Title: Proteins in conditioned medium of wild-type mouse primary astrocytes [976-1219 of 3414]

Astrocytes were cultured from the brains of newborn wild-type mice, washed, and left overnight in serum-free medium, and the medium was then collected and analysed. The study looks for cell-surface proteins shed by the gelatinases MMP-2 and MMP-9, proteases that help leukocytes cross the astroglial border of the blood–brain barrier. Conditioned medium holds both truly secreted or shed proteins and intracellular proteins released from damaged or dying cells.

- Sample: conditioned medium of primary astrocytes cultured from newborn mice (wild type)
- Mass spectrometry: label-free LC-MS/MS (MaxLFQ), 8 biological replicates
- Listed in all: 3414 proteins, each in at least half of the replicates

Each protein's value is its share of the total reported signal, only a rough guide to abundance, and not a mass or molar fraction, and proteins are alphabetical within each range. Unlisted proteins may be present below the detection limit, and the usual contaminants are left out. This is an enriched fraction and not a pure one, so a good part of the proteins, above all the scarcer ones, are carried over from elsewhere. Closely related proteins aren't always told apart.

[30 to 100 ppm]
- Acbd3, Golgi resident protein GCP60 [annotated in: Golgi and mitochondrion]
- Ace, Angiotensin-converting enzyme [annotated in: cell membrane and cytoplasm]
- Acp1, Low molecular weight phosphotyrosine protein phosphatase [annotated in: cytoplasm]
- Actl6a, Actin-like protein 6A [annotated in: nucleus]
- Acyp1, Acylphosphatase-1
- Add1, Alpha-adducin [annotated in: cytoplasm and cytoskeleton]
- Add3, Gamma-adducin [annotated in: cytoplasm and cytoskeleton]
- Adprh, ADP-ribosylhydrolase ARH1
- Agt, Angiotensinogen [annotated in: secreted]
- Aifm1, Apoptosis-inducing factor 1, mitochondrial [annotated in: mitochondrion and cytoplasm]
- Akr1b8, Aldose reductase-related protein 2 [annotated in: cytoplasm]
- Aldh1a7, Aldehyde dehydrogenase, cytosolic 1 [annotated in: cytoplasm]
- Aldh9a1, 4-trimethylaminobutyraldehyde dehydrogenase [annotated in: cytoplasm and cytosol]
- Angpt2, Angiopoietin-2 [annotated in: secreted]
- Ap1g1, AP-1 complex subunit gamma-1 [annotated in: Golgi and cytoplasmic vesicle]
- Ap3d1, AP-3 complex subunit delta-1 [annotated in: cytoplasm and Golgi]
- Api5, Apoptosis inhibitor 5 [annotated in: nucleus and cytoplasm]
- Aplp2, Amyloid beta precursor like protein 2 [annotated in: cell membrane and nucleus]
- Arf4, ADP-ribosylation factor 4 [annotated in: Golgi and membrane]
- Arl8a, ADP-ribosylation factor-like protein 8A [annotated in: late endosome membrane and lysosome]
- Arpc1a, Actin-related protein 2/3 complex subunit 1A [annotated in: cytoplasm and cytoskeleton]
- Arpp19, cAMP-regulated phosphoprotein 19 [annotated in: cytoplasm]
- Asl, Argininosuccinate lyase
- Asns, Asparagine synthetase [glutamine-hydrolyzing]
- Atp5f1a, ATP synthase F(1) complex subunit alpha, mitochondrial [annotated in: mitochondrion and cell membrane]
- Atp5f1b, ATP synthase F(1) complex catalytic subunit beta, mitochondrial [annotated in: mitochondrion]
- Atp5if1, ATPase inhibitor, mitochondrial [annotated in: mitochondrion]
- Atp6v1e1, V-type proton ATPase subunit E 1 [annotated in: apical cell membrane and cytoplasmic vesicle]
- Atp6v1g1, V-type proton ATPase subunit G 1 [annotated in: apical cell membrane]
- Atp6v1h, V-type proton ATPase subunit H [annotated in: cytoplasmic vesicle and clathrin-coated vesicle membrane]
- Bag6, Large proline-rich protein BAG6 [annotated in: cytoplasm and cytosol]
- Blvra, Biliverdin reductase A [annotated in: cytoplasm and cytosol]
- C1s1/C1s2, Complement C1s-1 subcomponent [annotated in: secreted and cell surface]
- Camk2d, Calcium/calmodulin-dependent protein kinase type II subunit delta [annotated in: cell membrane and sarcolemma]
- Cant1, Soluble calcium-activated nucleotidase 1 [annotated in: endoplasmic reticulum and Golgi]
- Cat, Catalase [annotated in: peroxisome]
- Ccdc80, Coiled-coil domain-containing protein 80 [annotated in: secreted and extracellular space]
- Cd44, CD44 antigen [annotated in: cell membrane and cell projection]
- Cdan1, Codanin-1 [annotated in: cytoplasm and nucleus]
- Cdh4, Cadherin-4 [annotated in: cell membrane]
- Cfp, Properdin [annotated in: secreted]
- Chi3l1, Chitinase-3-like protein 1 [annotated in: secreted and extracellular space]
- Chst11, Carbohydrate sulfotransferase 11 [annotated in: Golgi]
- Cnpy2, Protein canopy homolog 2 [annotated in: endoplasmic reticulum]
- Col8a1, Collagen alpha-1(VIII) chain [annotated in: secreted and extracellular space]
- Cops7a, COP9 signalosome complex subunit 7a [annotated in: cytoplasm and nucleus]
- Cops8, COP9 signalosome complex subunit 8 [annotated in: cytoplasm and nucleus]
- Copz1, Coatomer subunit zeta-1 [annotated in: cytoplasm and Golgi]
- Cpne1, Copine-1 [annotated in: nucleus and cytoplasm]
- Cpped1, Serine/threonine-protein phosphatase CPPED1 [annotated in: cytoplasm]
- Crkl, Crk-like protein
- Ctsh, Pro-cathepsin H [annotated in: lysosome]
- Ctss, Cathepsin S [annotated in: lysosome and secreted]
- Cttnbp2nl, CTTNBP2 N-terminal-like protein [annotated in: cell projection and lamellipodium]
- Cyrib, CYFIP-related Rac1 interactor B [annotated in: membrane and mitochondrion]
- Dab2, Disabled homolog 2 [annotated in: cytoplasmic vesicle and clathrin-coated vesicle membrane]
- Dcps, m7GpppX diphosphatase [annotated in: cytoplasm and nucleus]
- Dcxr, L-xylulose reductase [annotated in: membrane and apical cell membrane]
- Ddx1, ATP-dependent RNA helicase DDX1 [annotated in: nucleus and cytoplasm]
- Ddx19a, ATP-dependent RNA helicase DDX19A [annotated in: cytoplasm and nucleus]
- Dip2b, Disco-interacting protein 2 homolog B [annotated in: cell projection and dendrite]
- Dlg1, Disks large homolog 1 [annotated in: cell membrane and basolateral cell membrane]
- Dnajb11, DnaJ homolog subfamily B member 11 [annotated in: endoplasmic reticulum]
- Dnajc3, DnaJ homolog subfamily C member 3 [annotated in: endoplasmic reticulum]
- Dpysl4, Dihydropyrimidinase-related protein 4 [annotated in: cytoplasm]
- Dusp3, Dual specificity protein phosphatase 3 [annotated in: nucleus and cytoplasm]
- Eci1, Enoyl-CoA delta isomerase 1, mitochondrial [annotated in: mitochondrion]
- Ecpas, Proteasome adapter and scaffold protein ECM29 [annotated in: endoplasmic reticulum and endosome]
- Efemp1, EGF-containing fibulin-like extracellular matrix protein 1 [annotated in: secreted and extracellular space]
- Eif1, Eukaryotic translation initiation factor 1 [annotated in: cytoplasm]
- Eif2a, Eukaryotic translation initiation factor 2A
- Eif4e, Eukaryotic translation initiation factor 4E [annotated in: cytoplasm and p-body]
- Eif5, Eukaryotic translation initiation factor 5 [annotated in: cytoplasm]
- Emilin1, EMILIN-1 [annotated in: secreted and extracellular space]
- Eml2, Echinoderm microtubule-associated protein-like 2 [annotated in: cytoplasm and cytoskeleton]
- Eps15, Epidermal growth factor receptor substrate 15 [annotated in: cytoplasm and cell membrane]
- Eps15l1, Epidermal growth factor receptor substrate 15-like 1 [annotated in: cell membrane and nucleus]
- Erc2, ERC protein 2 [annotated in: cytoplasm and synapse]
- Ext2, Exostosin-2 [annotated in: Golgi and endoplasmic reticulum]
- Fam114a1, Protein Noxp20 [annotated in: cytoplasm]
- FAM120A, Constitutive coactivator of PPAR-gamma-like protein 1 [annotated in: cytoplasm and cell membrane]
- Fam20c, Extracellular serine/threonine protein kinase FAM20C [annotated in: Golgi and secreted]
- Farsa, Phenylalanine--tRNA ligase alpha subunit [annotated in: cytoplasm]
- Fkbp9, Peptidyl-prolyl cis-trans isomerase FKBP9 [annotated in: endoplasmic reticulum]
- Flii, Protein flightless-1 homolog [annotated in: nucleus and cytoplasm]
- Fuca1, Tissue alpha-L-fucosidase [annotated in: lysosome]
- G3bp2, Ras GTPase-activating protein-binding protein 2 [annotated in: cytoplasm and stress granule]
- Galk1, Galactokinase
- Galnt2, Polypeptide N-acetylgalactosaminyltransferase 2 [annotated in: Golgi and secreted]
- Glb1, Beta-galactosidase [annotated in: lysosome]
- Glrx, Glutaredoxin-1 [annotated in: cytoplasm]
- Gmpr, GMP reductase 1
- Gnb2, Guanine nucleotide-binding protein G(I)/G(S)/G(T) subunit beta-2 [annotated in: cytoplasm and perinuclear region]
- Gnpda1, Glucosamine-6-phosphate deaminase 1 [annotated in: cytoplasm]
- Gpd1l, Glycerol-3-phosphate dehydrogenase 1-like protein [annotated in: cytoplasm]
- Grb2, Growth factor receptor-bound protein 2 [annotated in: nucleus and cytoplasm]
- Hadh, Hydroxyacyl-coenzyme A dehydrogenase, mitochondrial [annotated in: mitochondrion and nucleus]
- Hagh, Hydroxyacylglutathione hydrolase, mitochondrial [annotated in: mitochondrion and cytoplasm]
- Heg1, Protein HEG homolog 1 [annotated in: cell membrane and cell junction]
- Hgs, Hepatocyte growth factor-regulated tyrosine kinase substrate [annotated in: cytoplasm and early endosome membrane]
- Hmgn2, Non-histone chromosomal protein HMG-17 [annotated in: nucleus and cytoplasm]
- Hnrnpu, Heterogeneous nuclear ribonucleoprotein U [annotated in: nucleus and chromosome]
- Hook3, Protein Hook homolog 3 [annotated in: cytoplasm and cytoskeleton]
- Hsd17b4, Peroxisomal multifunctional enzyme type 2 [annotated in: peroxisome]
- Hspa13, Heat shock 70 kDa protein 13 [annotated in: microsome and endoplasmic reticulum]
- Hspa1a/Hspa1b, Heat shock 70 kDa protein 1A [annotated in: cytoplasm and nucleus]
- Hspa2, Heat shock-related 70 kDa protein 2 [annotated in: cytoplasm and cytoskeleton]
- Hspb8, Heat shock protein beta-8 [annotated in: cytoplasm and nucleus]
- Idi1, Isopentenyl-diphosphate Delta-isomerase 1 [annotated in: peroxisome]
- Igf1, Insulin-like growth factor 1 [annotated in: secreted]
- Igf2, Insulin-like growth factor 2 [annotated in: secreted]
- Ilf2, Interleukin enhancer-binding factor 2 [annotated in: nucleus and nucleolus]
- Impact, Protein IMPACT [annotated in: cytoplasm]
- Impdh2, Inosine-5'-monophosphate dehydrogenase 2 [annotated in: cytoplasm and nucleus]
- Inpp1, Inositol polyphosphate 1-phosphatase
- Itsn1, Intersectin-1 [annotated in: endomembrane system and synapse]
- Klc1, Kinesin light chain 1 [annotated in: cell projection and growth cone]
- Kpna4, Importin subunit alpha-3 [annotated in: cytoplasm and nucleus]
- Limch1, LIM and calponin homology domains-containing protein 1 [annotated in: cytoplasm and cytoskeleton]
- Lin7c, Protein lin-7 homolog C [annotated in: cell membrane and basolateral cell membrane]
- Lrrc47, Leucine-rich repeat-containing protein 47
- Lrrfip1, Leucine-rich repeat flightless-interacting protein 1 [annotated in: nucleus and cytoplasm]
- Lsm8, U6 snRNA-associated Sm-like protein LSm8 [annotated in: nucleus]
- Man2b2, Epididymis-specific alpha-mannosidase [annotated in: secreted]
- Map7d1, MAP7 domain-containing protein 1 [annotated in: cytoplasm and cytoskeleton]
- Mapre3, Microtubule-associated protein RP/EB family member 3 [annotated in: cytoplasm and cytoskeleton]
- Marcksl1, MARCKS-related protein [annotated in: cytoplasm and cytoskeleton]
- Mat2a, S-adenosylmethionine synthase isoform type-2
- Mesd, LRP chaperone MESD [annotated in: endoplasmic reticulum]
- Mtr, Methionine synthase [annotated in: cytoplasm]
- Mydgf, Myeloid-derived growth factor [annotated in: secreted and endoplasmic reticulum]
- Myg1, MYG1 exonuclease [annotated in: nucleus and nucleoplasm]
- Myl9, Myosin regulatory light polypeptide 9 [annotated in: cytoplasm and cytoskeleton]
- Naa15, N-alpha-acetyltransferase 15, NatA auxiliary subunit [annotated in: cytoplasm and nucleus]
- Nae1, NEDD8-activating enzyme E1 regulatory subunit [annotated in: cell membrane]
- Napa, Alpha-soluble NSF attachment protein [annotated in: cell membrane]
- Nln, Neurolysin, mitochondrial [annotated in: mitochondrion and cytoplasm]
- Nrp1, Neuropilin-1 [annotated in: mitochondrion and cell membrane]
- Nucks1, Nuclear ubiquitous casein and cyclin-dependent kinase substrate 1 [annotated in: nucleus and chromosome]
- Nudt11/Nudt10, Diphosphoinositol polyphosphate phosphohydrolase 3-beta [annotated in: cytoplasm]
- Olfm1, Noelin [annotated in: secreted and synapse]
- Ostf1, Osteoclast-stimulating factor 1 [annotated in: cytoplasm]
- Oxr1, Oxidation resistance protein 1 [annotated in: mitochondrion and nucleus]
- Pafah1b2, Platelet-activating factor acetylhydrolase IB subunit alpha2 [annotated in: cytoplasm]
- Paip1, Polyadenylate-binding protein-interacting protein 1 [annotated in: cytoplasm]
- Palm, Paralemmin-1 [annotated in: cell membrane and cell projection]
- Pals2, Protein PALS2 [annotated in: membrane]
- Pcmt1, Protein-L-isoaspartate(D-aspartate) O-methyltransferase [annotated in: cytoplasm and cytosol]
- Pcnp, PEST proteolytic signal-containing nuclear protein [annotated in: nucleus]
- Pcp4l1, Purkinje cell protein 4-like protein 1
- Pdgfc, Platelet-derived growth factor C [annotated in: cytoplasm and cytosol]
- Pfas, Phosphoribosylformylglycinamidine synthase [annotated in: cytoplasm]
- Pfdn1, Prefoldin subunit 1
- Phyhipl, Phytanoyl-CoA hydroxylase-interacting protein-like
- Picalm, Phosphatidylinositol-binding clathrin assembly protein [annotated in: cell membrane and membrane]
- Pitpnb, Phosphatidylinositol transfer protein beta isoform [annotated in: Golgi and endoplasmic reticulum]
- Plat, Tissue-type plasminogen activator [annotated in: secreted and extracellular space]
- Plcd1, 1-phosphatidylinositol 4,5-bisphosphate phosphodiesterase delta-1
- Plxnb2, Plexin-B2 [annotated in: cell membrane]
- Ppme1, Protein phosphatase methylesterase 1
- Ppp1r2, Protein phosphatase inhibitor 2
- Ppp1r9b, Neurabin-2 [annotated in: cytoplasm and cytoskeleton]
- Ppp3r1, Calcineurin subunit B type 1 [annotated in: cytoplasm and cytosol]
- Ppp5c, Serine/threonine-protein phosphatase 5 [annotated in: nucleus and cytoplasm]
- Prcp, Lysosomal Pro-X carboxypeptidase [annotated in: lysosome]
- Prkar1a, cAMP-dependent protein kinase type I-alpha regulatory subunit [annotated in: cell membrane]
- Prmt5, Protein arginine N-methyltransferase 5 [annotated in: cytoplasm and nucleus]
- Psmd14, 26S proteasome non-ATPase regulatory subunit 14
- Psmd9, 26S proteasome non-ATPase regulatory subunit 9
- Pspc1, Paraspeckle component 1 [annotated in: nucleus and nucleolus]
- Ptgr2, Prostaglandin reductase 2 [annotated in: cytoplasm]
- Ptprd, Receptor-type tyrosine-protein phosphatase delta [annotated in: membrane]
- Qars1, Glutamine--tRNA ligase [annotated in: cytoplasm and cytosol]
- Rab31, Ras-related protein Rab-31 [annotated in: early endosome and Golgi]
- Rabggta, Geranylgeranyl transferase type-2 subunit alpha
- Ranbp3, Ran-binding protein 3 [annotated in: cytoplasm and nucleus]
- Rangap1, Ran GTPase-activating protein 1 [annotated in: cytoplasm and nucleus]
- Rbbp9, Serine hydrolase RBBP9
- Rbmx/Rbmxl1, RNA-binding motif protein, X chromosome [annotated in: nucleus]
- Rpl13a, Large ribosomal subunit protein uL13 [annotated in: cytoplasm]
- Rpl14, Large ribosomal subunit protein eL14 [annotated in: cytoplasm]
- Rpl15, Large ribosomal subunit protein eL15 [annotated in: cytoplasm]
- Rpl18a, Large ribosomal subunit protein eL20 [annotated in: cytoplasm]
- Rpl22, Large ribosomal subunit protein eL22 [annotated in: cytoplasm]
- Rpl23, Large ribosomal subunit protein uL14 [annotated in: cytoplasm]
- Rpl26, Large ribosomal subunit protein uL24 [annotated in: cytoplasm]
- Rpl3, Large ribosomal subunit protein uL3 [annotated in: nucleus and nucleolus]
- Rpl8, Large ribosomal subunit protein uL2 [annotated in: cytoplasm]
- Rps19, Small ribosomal subunit protein eS19 [annotated in: cytoplasm and nucleus]
- Rps23, Small ribosomal subunit protein uS12 [annotated in: cytoplasm and cytosol]
- Rps26, Small ribosomal subunit protein eS26 [annotated in: cytoplasm and cytosol]
- Rps27l, Small ribosomal subunit protein eS27-like
- Rras2, Ras-related protein R-Ras2 [annotated in: cell membrane and Golgi]
- Rrbp1, Ribosome-binding protein 1 [annotated in: endoplasmic reticulum]
- Samhd1, Deoxynucleoside triphosphate triphosphohydrolase SAMHD1 [annotated in: nucleus and chromosome]
- Sar1b, Small COPII coat GTPase SAR1B [annotated in: endoplasmic reticulum and Golgi]
- Sarnp, SAP domain-containing ribonucleoprotein [annotated in: nucleus]
- Scg2, Secretogranin-2 [annotated in: secreted]
- Scp2, Sterol carrier protein 2 [annotated in: cytoplasm and peroxisome]
- Sec13, Protein SEC13 homolog [annotated in: cytoplasmic vesicle and copii-coated vesicle membrane]
- Sec23ip, SEC23-interacting protein [annotated in: cytoplasmic vesicle and copii-coated vesicle membrane]
- Sec24a, Protein transport protein Sec24A [annotated in: cytoplasmic vesicle and copii-coated vesicle membrane]
- Septin8, Septin-8 [annotated in: cytoplasm and cytoskeleton]
- Sf1, Splicing factor 1 [annotated in: nucleus]
- Sf3b1, Splicing factor 3B subunit 1 [annotated in: nucleus]
- Sh3glb1, Endophilin-B1 [annotated in: cytoplasm and Golgi]
- Snrnp70, U1 small nuclear ribonucleoprotein 70 kDa [annotated in: nucleus and nucleoplasm]
- Snrpd2, Small nuclear ribonucleoprotein Sm D2 [annotated in: cytoplasm and cytosol]
- Snx12, Sorting nexin-12 [annotated in: membrane]
- Snx27, Sorting nexin-27 [annotated in: early endosome membrane and cytoplasm]
- Snx4, Sorting nexin-4 [annotated in: early endosome and early endosome membrane]
- Snx6, Sorting nexin-6 [annotated in: early endosome membrane and cytoplasmic vesicle]
- Snx7, Sorting nexin-7 [annotated in: early endosome membrane]
- Sod2, Superoxide dismutase [Mn], mitochondrial [annotated in: mitochondrion]
- Srsf4, Serine/arginine-rich splicing factor 4 [annotated in: nucleus]
- Srsf7, Serine/arginine-rich splicing factor 7 [annotated in: nucleus and cytoplasm]
- Stam2, Signal transducing adapter molecule 2 [annotated in: cytoplasm and early endosome membrane]
- Stat3, Signal transducer and activator of transcription 3 [annotated in: cytoplasm and nucleus]
- Stx12, Syntaxin-12 [annotated in: endosome membrane and Golgi]
- Sulf2, Extracellular sulfatase Sulf-2 [annotated in: endoplasmic reticulum and Golgi]
- Tbcb, Tubulin-folding cofactor B [annotated in: cytoplasm and cytoskeleton]
- Tbcd, Tubulin-specific chaperone D [annotated in: cell junction and tight junction]
- Tgfb2, Transforming growth factor beta-2 proprotein [annotated in: secreted and extracellular space]
- Tgm2, Protein-glutamine gamma-glutamyltransferase 2 [annotated in: cytoplasm and cytosol]
- Tll1, Tolloid-like protein 1 [annotated in: secreted]
- Tmod2, Tropomodulin-2 [annotated in: cytoplasm and cytoskeleton]
- Tmpo, Lamina-associated polypeptide 2, isoforms beta/delta/epsilon/gamma [annotated in: nucleus and chromosome]
- Tmsb4x, Thymosin beta-4 [annotated in: cytoplasm and cytoskeleton]
- Tnks1bp1, 182 kDa tankyrase-1-binding protein [annotated in: nucleus and cytoplasm]
- Tpd52, Tumor protein D52
- Tpr, Nucleoprotein TPR [annotated in: nucleus and nuclear pore complex]
- Tsg101, Tumor susceptibility gene 101 protein [annotated in: cytoplasm and early endosome membrane]
- Tsnax, Translin-associated protein X [annotated in: cytoplasm and perinuclear region]
- Txndc12, Thioredoxin domain-containing protein 12 [annotated in: endoplasmic reticulum]
- Uap1l1, UDP-N-acetylhexosamine pyrophosphorylase-like protein 1
- Ube2d2/Ube2d3, Ubiquitin-conjugating enzyme E2 D2
- Ube2k, Ubiquitin-conjugating enzyme E2 K [annotated in: cytoplasm]
- Ubqln1, Ubiquilin-1 [annotated in: nucleus and cytoplasm]
- Uggt1, UDP-glucose:glycoprotein glucosyltransferase 1 [annotated in: endoplasmic reticulum]
- Vasn, Vasorin [annotated in: membrane]
- Vta1, Vacuolar protein sorting-associated protein VTA1 homolog [annotated in: cytoplasm and endosome membrane]
- Washc2, WASH complex subunit 2 [annotated in: early endosome membrane and cell membrane]
- Wbp2, WW domain-binding protein 2 [annotated in: cytoplasm and nucleus]
- Xylt1, Xylosyltransferase 1 [annotated in: Golgi]